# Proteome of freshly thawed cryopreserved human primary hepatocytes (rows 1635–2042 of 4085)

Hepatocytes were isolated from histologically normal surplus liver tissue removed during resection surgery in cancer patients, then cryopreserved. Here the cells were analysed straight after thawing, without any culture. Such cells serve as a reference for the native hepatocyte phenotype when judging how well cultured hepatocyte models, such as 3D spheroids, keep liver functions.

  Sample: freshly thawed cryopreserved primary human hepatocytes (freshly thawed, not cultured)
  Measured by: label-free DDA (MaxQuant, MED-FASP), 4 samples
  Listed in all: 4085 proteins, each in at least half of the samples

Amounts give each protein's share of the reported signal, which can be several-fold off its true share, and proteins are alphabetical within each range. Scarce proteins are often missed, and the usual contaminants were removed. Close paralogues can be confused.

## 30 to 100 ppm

| gene | name |
| --- | --- |
| ABCE1 | ATP-binding cassette sub-family E member 1 |
| ACAD10 | Acyl-CoA dehydrogenase family member 10 |
| ACBD3 | Golgi resident protein GCP60 |
| ACOT12 | Acetyl-coenzyme A thioesterase |
| ADSL | Adenylosuccinate lyase |
| AFDN | Afadin |
| AGPAT2 | 1-acyl-sn-glycerol-3-phosphate acyltransferase beta |
| ALDH18A1 | Delta-1-pyrroline-5-carboxylate synthase |
| ALG2 | Alpha-1,3/1,6-mannosyltransferase ALG2 |
| ALYREF | THO complex subunit 4 |
| AP1M1 | AP-1 complex subunit mu-1 |
| AP2S1 | AP-2 complex subunit sigma |
| ARF5 | ADP-ribosylation factor 5 |
| ARHGAP1 | Rho GTPase-activating protein 1 |
| ARPC5 | Actin-related protein 2/3 complex subunit 5 |
| CARS1 | Cysteine--tRNA ligase, cytoplasmic |
| CD14 | Monocyte differentiation antigen CD14 |
| CDA | Cytidine deaminase |
| CDC27 | Cell division cycle protein 27 homolog |
| CGNL1 | Cingulin-like protein 1 |
| CLMN | Calmin |
| CRYM | Ketimine reductase mu-crystallin |
| CTSA | Lysosomal protective protein |
| CZIB | CXXC motif containing zinc binding protein |
| DARS2 | Aspartate--tRNA ligase, mitochondrial |
| DDC | Aromatic-L-amino-acid decarboxylase |
| DNAJC3 | DnaJ homolog subfamily C member 3 |
| DOLPP1 | Dolichyldiphosphatase 1 |
| DYSF | Dysferlin |
| EFHD1 | EF-hand domain-containing protein D1 |
| EGFR | Epidermal growth factor receptor |
| EIF1AX/EIF1AY | Eukaryotic translation initiation factor 1A, X-chromosomal |
| EIF3K | Eukaryotic translation initiation factor 3 subunit K |
| ELOC | Elongin-C |
| ENOPH1 | Enolase-phosphatase E1 |
| FKBP11 | Peptidyl-prolyl cis-trans isomerase FKBP11 |
| FNDC3A | Fibronectin type-III domain-containing protein 3A |
| GET3 | ATPase GET3 |
| GHDC | GH3 domain-containing protein |
| GMFB | Glia maturation factor beta |
| GNG12 | Guanine nucleotide-binding protein G(I)/G(S)/G(O) subunit gamma-12 |
| GPS1 | COP9 signalosome complex subunit 1 |
| H3C15 | Histone H3.2 |
| HAX1 | HCLS1-associated protein X-1 |
| HGH1 | Protein HGH1 homolog |
| HM13 | Signal peptide peptidase |
| HNRNPUL1 | Heterogeneous nuclear ribonucleoprotein U-like protein 1 |
| HSD17B7 | 3-keto-steroid reductase/17-beta-hydroxysteroid dehydrogenase 7 |
| IFITM3 | Interferon-induced transmembrane protein 3 |
| IGKC | Immunoglobulin kappa constant |
| IPO7 | Importin-7 |
| KDSR | 3-ketodihydrosphingosine reductase |
| KNG1 | Kininogen-1 |
| MAGOHB/MAGOH | Protein mago nashi homolog 2 |
| MAL2 | Protein MAL2 |
| MAN2A1 | Alpha-mannosidase 2 |
| MARCHF5 | E3 ubiquitin-protein ligase MARCHF5 |
| MCTS1/MCTS2 | Malignant T-cell-amplified sequence 1 |
| NDUFA11 | NADH dehydrogenase [ubiquinone] 1 alpha subcomplex subunit 11 |
| NDUFB1 | NADH dehydrogenase [ubiquinone] 1 beta subcomplex subunit 1 |
| NDUFB3 | NADH dehydrogenase [ubiquinone] 1 beta subcomplex subunit 3 |
| NDUFS5 | NADH dehydrogenase [ubiquinone] iron-sulfur protein 5 |
| NDUFS7 | NADH dehydrogenase [ubiquinone] iron-sulfur protein 7, mitochondrial |
| NFS1 | Cysteine desulfurase |
| NME3 | Nucleoside diphosphate kinase 3 |
| NMT1 | Glycylpeptide N-tetradecanoyltransferase 1 |
| NUDT21 | Cleavage and polyadenylation specificity factor subunit 5 |
| OAT | Ornithine aminotransferase, mitochondrial |
| OXSM | 3-oxoacyl-[acyl-carrier-protein] synthase, mitochondrial |
| PDAP1 | 28 kDa heat- and acid-stable phosphoprotein |
| PHACTR4 | Phosphatase and actin regulator 4 |
| PIK3AP1 | Phosphoinositide 3-kinase adapter protein 1 |
| PLCG2 | 1-phosphatidylinositol 4,5-bisphosphate phosphodiesterase gamma-2 |
| PLS1 | Plastin-1 |
| PPP1R7 | Protein phosphatase 1 regulatory subunit 7 |
| PTDSS1 | Phosphatidylserine synthase 1 |
| RAB21 | Ras-related protein Rab-21 |
| RAP2C | Ras-related protein Rap-2c |
| RELA | Transcription factor p65 |
| RHOT2 | Mitochondrial Rho GTPase 2 |
| RTRAF | RNA transcription, translation and transport factor protein |
| SBDS | Ribosome maturation protein SBDS |
| SEPTIN11 | Septin-11 |
| SERPINH1 | Serpin H1 |
| SLCO2B1 | Solute carrier organic anion transporter family member 2B1 |
| SRP54 | Signal recognition particle subunit SRP54 |
| SRP72 | Signal recognition particle subunit SRP72 |
| STRAP | Serine-threonine kinase receptor-associated protein |
| THOP1 | Thimet oligopeptidase |
| TIMM50 | Mitochondrial import inner membrane translocase subunit TIM50 |
| TPD52 | Tumor protein D52 |
| TRIM28 | Transcription intermediary factor 1-beta |
| TSTD1 | Thiosulfate:glutathione sulfurtransferase |
| TTN | Titin |
| TWF1 | Twinfilin-1 |
| UBE2D3/UBE2D2 | Ubiquitin-conjugating enzyme E2 D3 |
| VAV2 | Guanine nucleotide exchange factor VAV2 |
| VPS25 | Vacuolar protein-sorting-associated protein 25 |
| VTA1 | Vacuolar protein sorting-associated protein VTA1 homolog |
| WIPI1 | WD repeat domain phosphoinositide-interacting protein 1 |
| YWHAH | 14-3-3 protein eta |
| ZMPSTE24 | CAAX prenyl protease 1 homolog |

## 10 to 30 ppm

| gene | name |
| --- | --- |
| AARS2 | Alanine--tRNA ligase, mitochondrial |
| ABCB1 | ATP-dependent translocase ABCB1 |
| ABCB7 | Iron-sulfur clusters transporter ABCB7, mitochondrial |
| ABCC3 | ATP-binding cassette sub-family C member 3 |
| ABCF1 | ATP-binding cassette sub-family F member 1 |
| ABHD11 | sn-1-specific diacylglycerol lipase ABHD11 |
| ACAD8 | Isobutyryl-CoA dehydrogenase, mitochondrial |
| ACOT1 | Acyl-coenzyme A thioesterase 1 |
| ADAR | Double-stranded RNA-specific adenosine deaminase |
| AGMO | Alkylglycerol monooxygenase |
| AGPAT5 | 1-acyl-sn-glycerol-3-phosphate acyltransferase epsilon |
| AGTRAP | Type-1 angiotensin II receptor-associated protein |
| AHCYL1/AHCYL2 | S-adenosylhomocysteine hydrolase-like protein 1 |
| AKAP1 | A-kinase anchor protein 1, mitochondrial |
| ALKBH7 | Alpha-ketoglutarate-dependent dioxygenase alkB homolog 7, mitochondrial |
| ANKFY1 | Rabankyrin-5 |
| ANP32B | Acidic leucine-rich nuclear phosphoprotein 32 family member B |
| AP4E1 | AP-4 complex subunit epsilon-1 |
| API5 | Apoptosis inhibitor 5 |
| APOC2 | Apolipoprotein C-II |
| APOO | MICOS complex subunit MIC26 |
| ARL6IP5 | PRA1 family protein 3 |
| ARL8A | ADP-ribosylation factor-like protein 8A |
| ARMC1 | Armadillo repeat-containing protein 1 |
| ARPC3 | Actin-related protein 2/3 complex subunit 3 |
| AS3MT | Arsenite methyltransferase |
| ATOX1 | Copper transport protein ATOX1 |
| ATP6V1E1 | V-type proton ATPase subunit E 1 |
| ATP6V1G1 | V-type proton ATPase subunit G 1 |
| AUH | Methylglutaconyl-CoA hydratase, mitochondrial |
| BOK | Bcl-2-related ovarian killer protein |
| BTF3L4 | Transcription factor BTF3 homolog 4 |
| C1R | Complement C1r subcomponent |
| CACYBP | Calcyclin-binding protein |
| CAPN2 | Calpain-2 catalytic subunit |
| CAPRIN1 | Caprin-1 |
| CCDC22 | Coiled-coil domain-containing protein 22 |
| CCDC90B | Coiled-coil domain-containing protein 90B, mitochondrial |
| CCS | Copper chaperone for superoxide dismutase |
| CEACAM1 | Cell adhesion molecule CEACAM1 |
| CHCHD2/CHCHD2P9 | Coiled-coil-helix-coiled-coil-helix domain-containing protein 2 |
| CHMP2A | Charged multivesicular body protein 2a |
| CIAO1 | Probable cytosolic iron-sulfur protein assembly protein CIAO1 |
| CIAO2A | Cytosolic iron-sulfur assembly component 2A |
| CLCC1 | Chloride channel CLIC-like protein 1 |
| CNBP | CCHC-type zinc finger nucleic acid binding protein |
| COL18A1 | Collagen alpha-1(XVIII) chain |
| COL6A3 | Collagen alpha-3(VI) chain |
| COQ3 | Ubiquinone biosynthesis O-methyltransferase, mitochondrial |
| COX7C | Cytochrome c oxidase subunit 7C, mitochondrial |
| CPQ | Carboxypeptidase Q |
| CREG1 | Protein CREG1 |
| CRIP2 | Cysteine-rich protein 2 |
| CRK | Adapter molecule crk |
| CRKL | Crk-like protein |
| CROT | Peroxisomal carnitine O-octanoyltransferase |
| CSDE1 | Cold shock domain-containing protein E1 |
| CSTF2 | Cleavage stimulation factor subunit 2 |
| CUL4A | Cullin-4A |
| CYBC1 | Cytochrome b-245 chaperone 1 |
| CYP2J2 | Cytochrome P450 2J2 |
| CYP4F12 | Cytochrome P450 4F12 |
| DAZAP1 | DAZ-associated protein 1 |
| DCTN1 | Dynactin subunit 1 |
| DDAH2 | Putative hydrolase DDAH2 |
| DDI2 | Protein DDI1 homolog 2 |
| DDO | D-aspartate oxidase |
| DDX46 | Probable ATP-dependent RNA helicase DDX46 |
| DEK | Protein DEK |
| DERA | Deoxyribose-phosphate aldolase |
| DGAT1 | Diacylglycerol O-acyltransferase 1 |
| DHRS7B | Dehydrogenase/reductase SDR family member 7B |
| DHRSX | Polyprenol dehydrogenase |
| DKC1 | H/ACA ribonucleoprotein complex subunit DKC1 |
| DMD | Dystrophin |
| DNAJB1 | DnaJ homolog subfamily B member 1 |
| DNAJC7 | DnaJ homolog subfamily C member 7 |
| DPM1 | Dolichol-phosphate mannosyltransferase subunit 1 |
| ECPAS | Proteasome adapter and scaffold protein ECM29 |
| EDF1 | Endothelial differentiation-related factor 1 |
| EFHD2 | EF-hand domain-containing protein D2 |
| EHD1 | EH domain-containing protein 1 |
| EIF1/EIF1B | Eukaryotic translation initiation factor 1 |
| EIF3H | Eukaryotic translation initiation factor 3 subunit H |
| EIF4E | Eukaryotic translation initiation factor 4E |
| EIF4G2 | Eukaryotic translation initiation factor 4 gamma 2 |
| EIF5B | Eukaryotic translation initiation factor 5B |
| EML2 | Echinoderm microtubule-associated protein-like 2 |
| ENOSF1 | Mitochondrial enolase superfamily member 1 |
| EPPK1 | Epiplakin |
| ESYT2 | Extended synaptotagmin-2 |
| F2 | Prothrombin |
| FAM136A | Protein FAM136A |
| FBL | rRNA 2'-O-methyltransferase fibrillarin |
| FCGRT | IgG receptor FcRn large subunit p51 |
| FKBP1A | Peptidyl-prolyl cis-trans isomerase FKBP1A |
| FKBP5 | Peptidyl-prolyl cis-trans isomerase FKBP5 |
| FKBP8 | Peptidyl-prolyl cis-trans isomerase FKBP8 |
| FLAD1 | FAD synthase |
| FLII | Protein flightless-1 homolog |
| G3BP1 | Ras GTPase-activating protein-binding protein 1 |
| GAS2 | Growth arrest-specific protein 2 |
| GCK | Hexokinase-4 |
| GCLM | Glutamate--cysteine ligase regulatory subunit |
| GFER | FAD-linked sulfhydryl oxidase ALR |
| GGT1 | Glutathione hydrolase 1 proenzyme |
| GJB1 | Gap junction beta-1 protein |
| GLRX3 | Glutaredoxin-3 |
| GNAS | Guanine nucleotide-binding protein G(s) subunit alpha isoforms XLas |
| GNG5 | Guanine nucleotide-binding protein G(I)/G(S)/G(O) subunit gamma-5 |
| GOLT1B | Vesicle transport protein GOT1B |
| GORASP2 | Golgi reassembly-stacking protein 2 |
| GSPT1 | Eukaryotic peptide chain release factor GTP-binding subunit ERF3A |
| GTF2I | General transcription factor II-I |
| GTPBP3 | 5-taurinomethyluridine-[tRNA] synthase subunit GTPB3, mitochondrial |
| HIGD1A | HIG1 domain family member 1A, mitochondrial |
| HLA-C | HLA class I histocompatibility antigen, C alpha chain |
| HMOX2 | Heme oxygenase 2 |
| HNRNPH3 | Heterogeneous nuclear ribonucleoprotein H3 |
| HSD3B7 | 3 beta-hydroxysteroid dehydrogenase type 7 |
| HSPBP1 | Hsp70-binding protein 1 |
| HYI | Putative hydroxypyruvate isomerase |
| IDH3B | Isocitrate dehydrogenase [NAD] subunit beta, mitochondrial |
| IGFALS | Insulin-like growth factor-binding protein complex acid labile subunit |
| IGHA1 | Immunoglobulin heavy constant alpha 1 |
| IPO9 | Importin-9 |
| ISG15 | Ubiquitin-like protein ISG15 |
| ITGA5 | Integrin alpha-5 |
| ITIH4 | Inter-alpha-trypsin inhibitor heavy chain H4 |
| ITPRID2 | Protein ITPRID2 |
| KATNAL2 | Katanin p60 ATPase-containing subunit A-like 2 |
| KGD4 | Alpha-ketoglutarate dehydrogenase component 4 |
| KIF14 | Kinesin-like protein KIF14 |
| KNTC1 | Kinetochore-associated protein 1 |
| LANCL1 | Glutathione S-transferase LANCL1 |
| LDHB | L-lactate dehydrogenase B chain |
| LEMD2 | LEM domain-containing protein 2 |
| LLGL2 | LLGL scribble cell polarity complex component 2 |
| LONP2 | Lon protease homolog 2, peroxisomal |
| LRPAP1 | Alpha-2-macroglobulin receptor-associated protein |
| LRRFIP1 | Leucine-rich repeat flightless-interacting protein 1 |
| LSR | Lipolysis-stimulated lipoprotein receptor |
| MAN2B1 | Lysosomal alpha-mannosidase |
| MAP7 | Ensconsin |
| MARS2 | Methionine--tRNA ligase, mitochondrial |
| ME1 | NADP-dependent malic enzyme |
| METAP2 | Methionine aminopeptidase 2 |
| MFN2 | Mitofusin-2 |
| MICOS10 | MICOS complex subunit MIC10 |
| MICOS13 | MICOS complex subunit MIC13 |
| MIX23 | Protein MIX23 |
| MON2 | Protein MON2 homolog |
| MPDZ | Multiple PDZ domain protein |
| MPI | Mannose-6-phosphate isomerase |
| MRPL38 | Large ribosomal subunit protein mL38 |
| MRPL39 | Large ribosomal subunit protein mL39 |
| MRPS34 | Small ribosomal subunit protein mS34 |
| MT-ND4 | NADH-ubiquinone oxidoreductase chain 4 |
| MT-ND5 | NADH-ubiquinone oxidoreductase chain 5 |
| MTPN | Myotrophin |
| MTX2 | Metaxin-2 |
| MYG1 | MYG1 exonuclease |
| NAGA | Alpha-N-acetylgalactosaminidase |
| NARS2 | Asparaginyl-tRNA synthetase |
| NBAS | NBAS subunit of NRZ tethering complex |
| NDUFAF2 | NADH dehydrogenase [ubiquinone] 1 alpha subcomplex assembly factor 2 |
| NDUFB7 | NADH dehydrogenase [ubiquinone] 1 beta subcomplex subunit 7 |
| NECTIN2 | Nectin-2 |
| NEDD8/MDP1 | Ubiquitin-like protein NEDD8 |
| NFIC | Nuclear factor 1 C-type |
| NLN | Neurolysin, mitochondrial |
| NMRK1 | Nicotinamide riboside kinase 1 |
| NOL3 | Nucleolar protein 3 |
| NPLOC4 | Nuclear protein localization protein 4 homolog |
| NT5C | 5'(3')-deoxyribonucleotidase, cytosolic type |
| NUCB2 | Nucleobindin-2 |
| NUDT8 | Mitochondrial coenzyme A diphosphatase NUDT8 |
| NUP155 | Nuclear pore complex protein Nup155 |
| ODR4 | Protein odr-4 homolog |
| OS9 | Protein OS-9 |
| OSGEP | tRNA N6-adenosine threonylcarbamoyltransferase |
| OXSR1 | Serine/threonine-protein kinase OSR1 |
| PABPN1/BCL2L2 | Polyadenylate-binding protein 2 |
| PAFAH1B2 | Platelet-activating factor acetylhydrolase IB subunit alpha2 |
| PAFAH2 | Platelet-activating factor acetylhydrolase 2, cytoplasmic |
| PAK2 | Serine/threonine-protein kinase PAK 2 |
| PALMD | Palmdelphin |
| PARP9 | Protein mono-ADP-ribosyltransferase PARP9 |
| PARVA | Alpha-parvin |
| PDCD6 | Programmed cell death protein 6 |
| PEF1 | Peflin |
| PEX11A | Peroxisomal membrane protein 11A |
| PEX11B | Peroxisomal membrane protein 11B |
| PEX14 | Peroxisomal membrane protein PEX14 |
| PEX5 | Peroxisomal targeting signal 1 receptor |
| PEX6 | Peroxisomal ATPase PEX6 |
| PFKM | ATP-dependent 6-phosphofructokinase, muscle type |
| PHYKPL | 5-phosphohydroxy-L-lysine phospho-lyase |
| PIR | Pirin |
| PITPNB | Phosphatidylinositol transfer protein beta isoform |
| PKM | Pyruvate kinase PKM |
| PLAA | Phospholipase A-2-activating protein |
| PLIN1 | Perilipin-1 |
| PNPT1 | Polyribonucleotide nucleotidyltransferase 1, mitochondrial |
| PPM1B | Protein phosphatase 1B |
| PPP2R2A | Serine/threonine-protein phosphatase 2A 55 kDa regulatory subunit B alpha isoform |
| PPT1 | Palmitoyl-protein thioesterase 1 |
| PRPSAP2 | Phosphoribosyl pyrophosphate synthase-associated protein 2 |
| PSMB9 | Proteasome subunit beta type-9 |
| PSMD10 | 26S proteasome non-ATPase regulatory subunit 10 |
| PSMF1 | Proteasome inhibitor PI31 subunit |
| PTRHD1 | Putative peptidyl-tRNA hydrolase PTRHD1 |
| PUF60 | Poly(U)-binding-splicing factor PUF60 |
| PYCR3 | Pyrroline-5-carboxylate reductase 3 |
| RANGAP1 | Ran GTPase-activating protein 1 |
| RBM39 | RNA-binding protein 39 |
| RBM8A | RNA-binding protein 8A |
| RCC1 | Regulator of chromosome condensation |
| REV3L | DNA polymerase zeta catalytic subunit |
| RHOA | Transforming protein RhoA |
| RILP | Rab-interacting lysosomal protein |
| RMDN1 | Regulator of microtubule dynamics protein 1 |
| RNF170 | E3 ubiquitin-protein ligase RNF170 |
| RPL36AL | Ribosomal protein eL42-like |
| RRAS2 | Ras-related protein R-Ras2 |
| RSL1D1 | Ribosomal L1 domain-containing protein 1 |
| RTCA | RNA 3'-terminal phosphate cyclase |
| RUVBL1 | RuvB-like 1 |
| SARNP | SAP domain-containing ribonucleoprotein |
| SCO2 | Protein SCO2 homolog, mitochondrial |
| SCYL1 | N-terminal kinase-like protein |
| SDR39U1 | Epimerase family protein SDR39U1 |
| SEC11C | Signal peptidase complex catalytic subunit SEC11C |
| SEC16A | Protein transport protein Sec16A |
| SEC16B | Protein transport protein Sec16B |
| SEC23B | Protein transport protein Sec23B |
| SEC23IP | SEC23-interacting protein |
| SEC62 | Translocation protein SEC62 |
| SERP1/SERP2 | Stress-associated endoplasmic reticulum protein 1 |
| SERPINB6 | Serpin B6 |
| SF3A1 | Splicing factor 3A subunit 1 |
| SF3A3 | Splicing factor 3A subunit 3 |
| SH3BGRL2 | SH3 domain-binding glutamic acid-rich-like protein 2 |
| SHTN1 | Shootin-1 |
| SKIC2 | Superkiller complex protein 2 |
| SKP1 | S-phase kinase-associated protein 1 |
| SLC19A3 | Thiamine transporter 2 |
| SLC22A7 | Solute carrier family 22 member 7 |
| SMC1A | Structural maintenance of chromosomes protein 1A |
| SNRPA | U1 small nuclear ribonucleoprotein A |
| SNRPC | U1 small nuclear ribonucleoprotein C |
| SNU13 | NHP2-like protein 1 |
| SNX3 | Sorting nexin-3 |
| SORBS1 | Sorbin and SH3 domain-containing protein 1 |
| SPAG9 | C-Jun-amino-terminal kinase-interacting protein 4 |
| SPATS2L | SPATS2-like protein |
| SRD5A2 | 3-oxo-5-alpha-steroid 4-dehydrogenase 2 |
| SRP9 | Signal recognition particle 9 kDa protein |
| SRSF6 | Serine/arginine-rich splicing factor 6 |
| SRSF9 | Serine/arginine-rich splicing factor 9 |
| SSR3 | Translocon-associated protein subunit gamma |
| STAT2 | Signal transducer and activator of transcription 2 |
| STAU1 | Double-stranded RNA-binding protein Staufen homolog 1 |
| STX18 | Syntaxin-18 |
| SUGCT | Succinyl-CoA:glutarate CoA-transferase |
| SUGT1 | Protein SGT1 homolog |
| SULT1A2 | Sulfotransferase 1A2 |
| SUMF2 | Inactive C-alpha-formylglycine-generating enzyme 2 |
| SYAP1 | Synapse-associated protein 1 |
| TAGLN2 | Transgelin-2 |
| TBC1D24 | TBC1 domain family member 24 |
| TBC1D9B | TBC1 domain family member 9B |
| TBRG4 | FAST kinase domain-containing protein 4 |
| TIMM8A | Mitochondrial import inner membrane translocase subunit Tim8 A |
| TJP1 | Tight junction protein 1 |
| TK2 | Thymidine kinase 2, mitochondrial |
| TM9SF3 | Transmembrane 9 superfamily member 3 |
| TMEM120A | Transmembrane protein 120A |
| TMEM135 | Transmembrane protein 135 |
| TMEM167A | Protein kish-A |
| TMEM214 | Transmembrane protein 214 |
| TMEM33 | Transmembrane protein 33 |
| TMUB1 | Transmembrane and ubiquitin-like domain-containing protein 1 |
| TMX1 | Thioredoxin-related transmembrane protein 1 |
| TNPO3 | Transportin-3 |
| TNS2 | Tensin-2 |
| TOMM22 | Mitochondrial import receptor subunit TOM22 homolog |
| TOMM40 | Mitochondrial import receptor subunit TOM40 homolog |
| TOR1AIP1 | Torsin-1A-interacting protein 1 |
| TPD52L1 | Tumor protein D53 |
| TPD52L2 | Tumor protein D54 |
| TPR | Nucleoprotein TPR |
| TRADD | Tumor necrosis factor receptor type 1-associated DEATH domain protein |
| TSFM | Elongation factor Ts, mitochondrial |
| TXNDC12 | Thioredoxin domain-containing protein 12 |
| TXNRD1 | Thioredoxin reductase 1, cytoplasmic |
| UBA5 | Ubiquitin-like modifier-activating enzyme 5 |
| UCHL5 | Ubiquitin carboxyl-terminal hydrolase isozyme L5 |
| UFSP2 | Ufm1-specific protease 2 |
| VAC14 | Protein VAC14 homolog |
| VAMP3/VAMP2 | Vesicle-associated membrane protein 3 |
| VARS2 | Valine--tRNA ligase, mitochondrial |
| VPS4B | Vacuolar protein sorting-associated protein 4B |
| VSNL1 | Visinin-like protein 1 |
| XPO7 | Exportin-7 |
| ZC3HAV1 | Zinc finger CCCH-type antiviral protein 1 |